Haloferax volcanii agl14 (Probable low-salt glycan biosynthesis reductase Agl14)

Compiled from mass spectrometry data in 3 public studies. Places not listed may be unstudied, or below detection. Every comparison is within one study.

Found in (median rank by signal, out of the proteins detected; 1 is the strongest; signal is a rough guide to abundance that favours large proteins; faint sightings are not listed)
• cultured cells | no. 880 of 2100 (2 studies, 880 to 890)

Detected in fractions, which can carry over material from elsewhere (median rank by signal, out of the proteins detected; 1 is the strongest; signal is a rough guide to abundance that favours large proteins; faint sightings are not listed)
• cultured cells, soluble fraction | no. 320 of 2200 (1 study)
• cultured cells, membranes | no. 420 of 2200 (1 study)